**Caenorhabditis elegans LIM domain family (lim-9)**

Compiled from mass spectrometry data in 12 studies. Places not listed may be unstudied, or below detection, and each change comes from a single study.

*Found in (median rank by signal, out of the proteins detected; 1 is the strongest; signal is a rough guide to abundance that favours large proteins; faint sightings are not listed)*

young adult  #1800 of 5200 (2 studies, 1200 to 2400)
whole animal  #2100 of 5000 (3 studies, 1700 to 2400)
whole organism  #2400 of 5100 (3 studies, 2300 to 2500)
whole body  #2500 of 5100 (4 studies, 1700 to 3400)